## MX1 (Interferon-induced GTP-binding protein Mx1), Sus scrofa

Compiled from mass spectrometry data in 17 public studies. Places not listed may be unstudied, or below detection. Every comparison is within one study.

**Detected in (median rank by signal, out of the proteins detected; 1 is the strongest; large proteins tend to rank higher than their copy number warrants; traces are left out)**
• jejunum (Sus scrofa domesticus with Porcine epidemic diarrhea virus) [no. 87 of 1300 (1 study)]
• endometrium [no. 220 of 5100 (1 study)]
• caudate nucleus [no. 560 of 5100 (1 study)]
• stomach fundus [no. 390 of 2400 (1 study)]
• jejunum [no. 440 of 1300 (1 study)]
• duodenum [no. 870 of 3500 (1 study)]
• cerebral cortex [no. 1000 of 4600 (1 study)]
• distal colon [no. 970 of 3200 (1 study)]
• lung lower lobe [no. 980 of 3200 (1 study)]
• lung upper lobe [no. 970 of 2900 (1 study)]
• stomach pylorus [no. 980 of 3000 (1 study)]
• peripheral blood mononuclear cells [no. 1100 of 2800 (1 study)]
• right atrium [no. 1500 of 5200 (1 study)]
• lung [no. 1600 of 6100 (1 study)]
• artery [no. 1000 of 2100 (1 study)]
• left atrium [no. 1600 of 5200 (1 study)]
• left ventricle [no. 1800 of 5000 (1 study)]
• breast [no. 1200 of 2200 (1 study)]
• right ventricle [no. 1800 of 5000 (1 study)]
• proximal colon [no. 1500 of 3500 (1 study)]
• jejunum [no. 1600 of 3500 (1 study)]
• pancreas [no. 2700 of 6900 (1 study)]
• granulosa cells [no. 2100 of 3700 (2 studies, 2000 to 2200)]
• heart left ventricle [no. 2400 of 3500 (1 study)]
• anterior pituitary cells [no. 4500 of 6400 (1 study)]

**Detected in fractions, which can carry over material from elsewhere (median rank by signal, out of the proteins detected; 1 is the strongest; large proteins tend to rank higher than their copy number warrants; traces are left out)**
• liver, microsomes [no. 180 of 1600 (1 study)]
• artery, decellularized extracellular matrix [no. 400 of 2400 (1 study)]

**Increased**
• PEDV infection vs uninfected control [jejunum of 7-day-old piglets]: 5.3× (n=7)
• born to hyperglycemic mothers vs born to normoglycemic mothers [liver of 3-day-old wild-type piglets]: 4.8× (n=9)

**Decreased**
• 240 days vs 60 days of age [backfat of Ningxiang barrow pigs]: 2.3× (n=3)
• 360 days vs 60 days of age [backfat of Ningxiang barrow pigs]: 2.1× (n=3)